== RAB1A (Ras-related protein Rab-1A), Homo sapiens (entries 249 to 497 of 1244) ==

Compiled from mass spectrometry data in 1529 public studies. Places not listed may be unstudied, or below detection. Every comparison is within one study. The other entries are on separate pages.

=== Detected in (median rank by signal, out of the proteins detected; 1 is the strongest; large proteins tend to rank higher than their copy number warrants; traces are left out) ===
  A549-ACE2 cells (Homo sapiens with Severe acute respiratory syndrome coronavirus 2) — rank 470 of 5700 (3 studies, 430 to 840)
  pancreatic cancer cell lines — rank 370 of 3500 (1 study)
  U-87 MG cells — rank 450 of 5200 (4 studies, 76 to 1100)
  CD8+ T cells — rank 280 of 2100 (3 studies, 44 to 1300)
  retina — rank 400 of 4100 (2 studies, 240 to 560)
  RPE1 cells — rank 390 of 3800 (4 studies, 90 to 1200)
  cerebellar cortex — rank 210 of 1100 (2 studies, 140 to 280)
  peripheral blood AML blasts — rank 470 of 5500 (1 study)
  oocytes — rank 270 of 1900 (1 study)
  dental pulp stem cells — rank 420 of 4400 (1 study)
  mature monocyte-derived dendritic cells (Homo sapiens with human herpesvirus 2) — rank 390 of 3800 (1 study)
  mammary epithelial and breast cancer cell lines — rank 410 of 4300 (1 study)
  urothelial tumor cells — rank 390 of 3700 (1 study)
  CHLA-266 cells — rank 330 of 2700 (1 study)
  subplate — rank 180 of 830 (1 study)
  monocyte-derived mature dendritic cells (Homo sapiens with Human alphaherpesvirus 1) — rank 400 of 3900 (1 study)
  urothelial cells (Homo sapiens with BK polyomavirus) — rank 560 of 7500 (1 study)
  endothelial cells — rank 420 of 4300 (1 study)
  N/TERT keratinocytes — rank 440 of 4700 (1 study)
  microglia — rank 550 of 7200 (1 study)
  urothelial cells — rank 560 of 7500 (1 study)
  A549 cells (Homo sapiens with Simian adenovirus Y25 with Severe acute respiratory syndrome coronavirus 2) — rank 520 of 6400 (1 study)
  SIG-M5 cells — rank 490 of 5800 (1 study)
  HEL92.1.7 cells — rank 490 of 5800 (1 study)
  small airway — rank 330 of 2600 (1 study)
  brainstem organoids — rank 360 of 3000 (1 study)
  prostate cancer cells — rank 550 of 7100 (3 studies, 250 to 1000)
  NCI-H1650 cells — rank 380 of 3300 (1 study)
  K029A cells — rank 530 of 6600 (1 study)
  valve interstitial cells — rank 570 of 7600 (1 study)
  MDA-MB-436 cells — rank 260 of 1600 (1 study)
  C-28/I2 cells — rank 400 of 3800 (1 study)
  SGBS preadipocytes — rank 330 of 2600 (1 study)
  GP2d cells — rank 520 of 6200 (1 study)
  UT-7 cells — rank 500 of 5900 (1 study)
  JeKo-1 cells — rank 490 of 5500 (1 study)
  patient-derived glioblastoma cells — rank 420 of 4100 (1 study)
  blood neutrophils — rank 410 of 3900 (8 studies, middle half 140 to 910)
  organotypic epidermis — rank 540 of 6700 (1 study)
  ML-2 cells — rank 510 of 5800 (1 study)
  epithelium overlying fibroblastic foci — rank 340 of 2500 (1 study)
  MCF10A cells — rank 500 of 5600 (9 studies, middle half 380 to 760)
  low-grade serous ovarian cancer cells — rank 390 of 3400 (1 study)
  dermis — rank 280 of 1800 (2 studies, 270 to 300)
  white matter — rank 300 of 2000 (6 studies, 100 to 820)
  astrocytes — rank 500 of 5600 (1 study)
  SK-N-BE(2) cells (Homo sapiens with Human alphaherpesvirus 3) — rank 500 of 5600 (1 study)
  H1944 cells — rank 350 of 2700 (1 study)
  PLB-985 cells — rank 520 of 5900 (1 study)
  GSC456 glioblastoma stem cells — rank 570 of 7000 (1 study)
  H226 cells — rank 380 of 3100 (1 study)
  SK-N-SH cells (Homo sapiens with West Nile virus) — rank 380 of 3200 (1 study)
  articular cartilage — rank 430 of 3800 (2 studies, 400 to 450)
  HUVEC — rank 510 of 5400 (6 studies, 180 to 1500)
  Calu-3 cells (Homo sapiens with Severe acute respiratory syndrome coronavirus 2) — rank 590 of 7400 (4 studies, 140 to 1400)
  right atrial appendage — rank 430 of 3900 (1 study)
  nasal mucosa — rank 340 of 2400 (2 studies, 220 to 450)
  BLM cells — rank 600 of 7700 (1 study)
  brainstem — rank 440 of 4000 (1 study)
  stratum corneum — rank 410 of 3500 (1 study)
  CD34+ bone marrow cells — rank 450 of 4100 (1 study)
  CA1 region of hippocampus — rank 510 of 5300 (1 study)
  Huh7 cells — rank 580 of 6900 (13 studies, middle half 340 to 1200)
  EOL-1 cells — rank 540 of 5900 (1 study)
  ARPE-19 cells — rank 570 of 6600 (2 studies, 290 to 860)
  anus — rank 360 of 2600 (1 study)
  THP-1 cells (Homo sapiens with Semliki Forest virus) — rank 500 of 4900 (1 study)
  SK-N-SH cells (Homo sapiens with Japanese encephalitis virus) — rank 400 of 3200 (1 study)
  urothelial tumoroids — rank 440 of 3800 (1 study)
  monocyte-derived mature dendritic cells (Homo sapiens with Human alphaherpesvirus 2) — rank 440 of 3900 (1 study)
  SK-N-SH cells — rank 410 of 3300 (1 study)
  HFFF-TERT fibroblasts (Homo sapiens with Human betaherpesvirus 5) — rank 600 of 7000 (2 studies, 500 to 700)
  Capan-2 cells — rank 430 of 3700 (2 studies, 130 to 730)
  prostate — rank 360 of 2500 (4 studies, 180 to 870)
  HepaRG cells — rank 340 of 2200 (3 studies, 160 to 1000)
  pancreatic ductal adenocarcinoma cells — rank 270 of 1400 (1 study)
  brain microvascular endothelial cells — rank 500 of 4900 (5 studies, 300 to 3700)
  HEL cells — rank 530 of 5500 (1 study)
  striatum — rank 210 of 840 (1 study)
  granulosa cells — rank 420 of 3400 (3 studies, 120 to 1600)
  glomerulus — rank 310 of 1900 (3 studies, 160 to 2700)
  dorsolateral prefrontal cortex — rank 390 of 2800 (1 study)
  hippocampus — rank 470 of 4100 (4 studies, 280 to 850)
  DLD-1 cells — rank 450 of 3800 (9 studies, middle half 270 to 670)
  LNCaP-abl cells — rank 320 of 1900 (1 study)
  carotid atherosclerotic plaque — rank 400 of 3000 (2 studies, 280 to 530)
  VL-17A cells — rank 580 of 6100 (1 study)
  THP-1 cells — rank 550 of 5500 (14 studies, middle half 370 to 700)
  U2OS cells — rank 510 of 4800 (20 studies, middle half 210 to 750)
  RD cells — rank 650 of 7700 (2 studies, 260 to 1000)
  monocyte-derived mature dendritic cells — rank 460 of 3900 (1 study)
  nasal secretions — rank 280 of 1400 (1 study)
  HGEK-16 gingival keratinocytes (Homo sapiens with Aggregatibacter actinomycetemcomitans) — rank 430 of 3300 (1 study)
  trophectoderm-like cells — rank 700 of 8600 (1 study)
  renal proximal tubular epithelial cells — rank 650 of 7500 (1 study)
  hTERT RPE-1 cells — rank 640 of 7100 (3 studies, 210 to 1600)
  SK-MEL-239 cells — rank 520 of 4700 (1 study)
  bone marrow stromal cells — rank 400 of 2800 (2 studies, 120 to 680)
  substantia nigra — rank 430 of 3200 (4 studies, 210 to 1900)
  fibroblasts (Homo sapiens with Human betaherpesvirus 5) — rank 630 of 6900 (1 study)
  JSQ-3 cells — rank 430 of 3300 (1 study)
  rectal cancer — rank 480 of 4000 (1 study)
  seminal plasma — rank 210 of 780 (1 study)
  neural progenitor cells — rank 520 of 4700 (4 studies, 270 to 860)
  K562 cells — rank 600 of 6200 (20 studies, middle half 290 to 1100)
  iPSC-derived myoblasts — rank 580 of 5700 (1 study)
  red blood cells — rank 210 of 760 (3 studies, 170 to 220)
  epidermal keratinocytes — rank 420 of 2900 (3 studies, 32 to 1500)
  NALM-6 cells — rank 690 of 8100 (1 study)
  osteoblasts — rank 650 of 7100 (1 study)
  iPSC-derived cardiomyocytes — rank 520 of 4600 (8 studies, middle half 380 to 790)
  gastric tumor stroma — rank 310 of 1500 (1 study)
  Huh7 cells (Homo sapiens with SARS coronavirus) — rank 620 of 6500 (1 study)
  SF188 cells — rank 410 of 2800 (1 study)
  breast — rank 400 of 2600 (5 studies, 180 to 920)
  OCI-AML5 cells — rank 600 of 5900 (1 study)
  HLE-B3 cells — rank 530 of 4600 (1 study)
  HFE cells — rank 320 of 1700 (1 study)
  MM.1S cells — rank 590 of 5600 (6 studies, 220 to 1900)
  left atrium — rank 570 of 5300 (1 study)
  spinal cord — rank 230 of 820 (1 study)
  pericytes — rank 640 of 6500 (1 study)
  fibroblastic foci — rank 410 of 2700 (1 study)
  thyroid gland — rank 500 of 4000 (3 studies, 390 to 1300)
  renal proximal tubular epithelial cells (Homo sapiens with BK polyomavirus) — rank 680 of 7500 (1 study)
  RKO cells — rank 590 of 5600 (8 studies, middle half 410 to 1000)
  head and neck squamous cell carcinoma tumor — rank 760 of 9200 (1 study)
  HFF cells infected with parasites (Toxoplasma gondii with Homo sapiens) — rank 500 of 4000 (1 study)
  medulla-derived Silk-Ovarioids — rank 190 of 580 (1 study)
  RS4;11 cells — rank 610 of 5800 (1 study)
  cortex-derived Silk-Ovarioids — rank 190 of 580 (1 study)
  PL45 cells — rank 400 of 2500 (1 study)
  mature monocyte-derived dendritic cells — rank 500 of 3800 (1 study)
  midbrain organoids — rank 530 of 4400 (2 studies, 400 to 660)
  GAMG cells — rank 670 of 7000 (2 studies, 380 to 970)
  lymphoma cell lines — rank 770 of 9100 (1 study)
  HK-2 cells — rank 550 of 4600 (2 studies, 330 to 760)
  lateral ganglionic eminence — rank 220 of 770 (1 study)
  tonsil — rank 490 of 3600 (2 studies, 210 to 760)
  upper respiratory tract swabs (Homo sapiens with Severe acute respiratory syndrome coronavirus 2) — rank 280 of 1200 (1 study)
  HFFF-TERT fibroblasts (Homo sapiens with Vaccinia virus) — rank 680 of 6900 (2 studies, 540 to 820)
  HT-29 cells — rank 700 of 7500 (5 studies, 260 to 1000)
  gastric cancer cell lines — rank 710 of 7500 (1 study)
  metastatic pancreatic ductal adenocarcinoma tumor — rank 680 of 7000 (1 study)
  MCF7 cells — rank 530 of 4200 (35 studies, middle half 210 to 1200)
  HGEK-16 gingival keratinocytes (Homo sapiens with Aggregatibacter aphrophilus) — rank 470 of 3300 (1 study)
  pancreatic neuroendocrine neoplasm — rank 690 of 7000 (1 study)
  AsPC-1 cells — rank 520 of 4000 (3 studies, 350 to 1500)
  cerebellar white matter — rank 250 of 890 (1 study)
  UM-UC-3 cells — rank 530 of 4100 (2 studies, 440 to 620)
  liver — rank 570 of 4700 (19 studies, middle half 510 to 1100)
  HGEK-16 gingival keratinocytes (Homo sapiens with Aggregatibacter aphrophilus with Aggregatibacter actinomycetemcomitans) — rank 480 of 3300 (1 study)
  medial ganglionic eminence — rank 230 of 760 (1 study)
  hepatocytes — rank 490 of 3500 (7 studies, 280 to 1100)
  HCT116 cells — rank 610 of 5400 (30 studies, middle half 390 to 1600)
  skin-derived mast cells — rank 530 of 4100 (1 study)
  2102Ep cells — rank 470 of 3200 (1 study)
  colon submucosa/wall — rank 460 of 3000 (1 study)
  luminal progenitor cells — rank 640 of 5800 (1 study)
  CD34+ hematopoietic stem/progenitor cells — rank 700 of 7000 (1 study)
  umbilical vein endothelial cells — rank 540 of 4100 (6 studies, 160 to 1200)
  sural nerve — rank 260 of 920 (1 study)
  interventricular septum — rank 620 of 5400 (1 study)
  buccal epithelial cells — rank 180 of 440 (1 study)
  OCI-AML3 cells — rank 540 of 4100 (3 studies, 330 to 580)
  BJ-5ta cells — rank 680 of 6400 (1 study)
  frontal cortex — rank 500 of 3500 (6 studies, 110 to 760)
  cancer-associated fibroblasts — rank 700 of 6700 (2 studies, 340 to 1100)
  HFFF-TERT fibroblasts — rank 710 of 6900 (2 studies, 630 to 790)
  right atrium — rank 620 of 5200 (2 studies, 590 to 650)
  Hep3B2.1-7 cells — rank 700 of 6600 (1 study)
  Ramos cells — rank 580 of 4500 (5 studies, 330 to 1700)
  A375 cells — rank 660 of 5900 (14 studies, middle half 330 to 1500)
  astrocytes (Homo sapiens with Human immunodeficiency virus 1 with Severe acute respiratory syndrome coronavirus 2) — rank 640 of 5600 (1 study)
  testicular peritubular cells — rank 290 of 1200 (1 study)
  Expi293F cells — rank 500 of 3400 (1 study)
  blood platelets — rank 440 of 2600 (4 studies, 220 to 1600)
  platelets — rank 480 of 3100 (7 studies, 150 to 2000)
  pluripotent stem cells — rank 650 of 5600 (1 study)
  low-grade serous ovarian carcinoma cell lines — rank 640 of 5500 (1 study)
  astrocytes (Homo sapiens with Severe acute respiratory syndrome coronavirus 2) — rank 650 of 5600 (1 study)
  synovial fibroblasts — rank 560 of 4100 (2 studies, 500 to 610)
  prostate tumor xenograft — rank 340 of 1500 (1 study)
  pluripotent stem cell-derived neurons — rank 560 of 4100 (1 study)
  HGEK-16 gingival keratinocytes — rank 490 of 3100 (1 study)
  differentiated SH-SY5Y cells — rank 320 of 1300 (1 study)
  brain — rank 600 of 4700 (5 studies, 140 to 1200)
  NT2 cells — rank 690 of 6100 (2 studies, 420 to 960)
  amnion — rank 410 of 2100 (1 study)
  SK-BR-3 cells — rank 660 of 5600 (3 studies, 130 to 2000)
  bone marrow mesenchymal stromal cells — rank 620 of 4800 (2 studies, 360 to 880)
  metastatic tumor — rank 410 of 2100 (1 study)
  trigeminal ganglion — rank 430 of 2300 (1 study)
  alveoli — rank 340 of 1400 (1 study)
  Panc-1 cells — rank 670 of 5600 (8 studies, middle half 560 to 740)
  RD cells (Homo sapiens with Enterovirus A71) — rank 460 of 2600 (1 study)
  HFF-1 cells — rank 620 of 4700 (4 studies, 210 to 1600)
  peripheral blood leukocytes — rank 580 of 4100 (1 study)
  pleura — rank 680 of 5500 (1 study)
  MOLT-4 cells — rank 680 of 5600 (2 studies, 320 to 1000)
  A-498 cells — rank 670 of 5300 (2 studies, 260 to 1100)
  HT-1080 cells — rank 650 of 5000 (5 studies, 140 to 3200)
  tumor pericytes — rank 680 of 5600 (1 study)
  olfactory neuroepithelial cells — rank 490 of 2900 (1 study)
  T2 cells — rank 630 of 4700 (1 study)
  92-1 cells — rank 500 of 2900 (1 study)
  pericytes (Homo sapiens with Human immunodeficiency virus 1 with Severe acute respiratory syndrome coronavirus 2) — rank 740 of 6500 (1 study)
  BT-549 cells — rank 700 of 5900 (4 studies, 230 to 910)
  hematopoietic stem cells — rank 540 of 3500 (1 study)
  HEK293 cells — rank 680 of 5500 (43 studies, middle half 440 to 1400)
  CD8+ CAR-T cells — rank 730 of 6400 (1 study)
  iPS cells — rank 530 of 3400 (5 studies, 480 to 950)
  dorsal subventricular zone — rank 260 of 770 (1 study)
  intestine — rank 430 of 2200 (1 study)
  SNU-423 cells — rank 750 of 6600 (1 study)
  bronchial epithelial cells (Homo sapiens with Severe acute respiratory syndrome-related coronavirus) — rank 680 of 5400 (1 study)
  BT-20 cells — rank 720 of 6000 (2 studies, 680 to 770)
  aortic endothelial cells — rank 730 of 6100 (2 studies, 120 to 1300)
  visceral adipose tissue — rank 450 of 2300 (3 studies, 390 to 650)
  NCI-H1975 cells — rank 700 of 5500 (2 studies, 680 to 730)
  UPMM3 cells — rank 540 of 3200 (1 study)
  monocyte-derived dendritic cells — rank 440 of 2100 (1 study)
  A673 cells — rank 730 of 5900 (2 studies, 210 to 1300)
  pancreas — rank 570 of 3600 (6 studies, 140 to 2500)
  pericytes (Homo sapiens with Severe acute respiratory syndrome coronavirus 2) — rank 770 of 6500 (1 study)
  bone marrow plasma cells — rank 680 of 4900 (2 studies, 620 to 740)
  MUTZ-3 cells — rank 620 of 4200 (1 study)
  thrombus — rank 400 of 1800 (2 studies, 400 to 410)
  Caco-2 cells (Homo sapiens with Severe acute respiratory syndrome coronavirus 2) — rank 690 of 5100 (4 studies, 220 to 1500)
  SW1990 cells — rank 820 of 7000 (1 study)
  breast milk — rank 210 of 460 (1 study)
  HepG2 cells — rank 750 of 5700 (22 studies, middle half 250 to 1100)
  iPSC-derived skeletal muscle cells — rank 340 of 1200 (1 study)
  Hs 578T cells — rank 750 of 5600 (2 studies, 130 to 1400)
  pheochromocytoma cells — rank 600 of 3600 (1 study)
  pancreatic duct-like organoids — rank 720 of 5200 (2 studies, 310 to 1100)
  MOLM-13 cells — rank 870 of 7600 (2 studies, 440 to 1300)
  HepAD38 cells — rank 670 of 4400 (1 study)
  T47D cells — rank 660 of 4300 (8 studies, middle half 160 to 880)
  U937 cells — rank 740 of 5400 (6 studies, 310 to 1500)
  bronchial epithelial cells (Homo sapiens with Severe acute respiratory syndrome coronavirus 2) — rank 740 of 5400 (1 study)
  myocardium — rank 540 of 2800 (1 study)
  fibroblasts — rank 770 of 5700 (6 studies, 380 to 1400)
  SaOS-2 cells — rank 860 of 7000 (1 study)
  MV4-11 cells — rank 830 of 6300 (6 studies, 180 to 2600)
  neural stem cell spheroids — rank 530 of 2600 (1 study)
  MO3.13 cells — rank 460 of 2000 (3 studies, 390 to 550)
  exocrine pancreas parenchyma — rank 520 of 2500 (1 study)
  embryoid bodies — rank 880 of 7200 (1 study)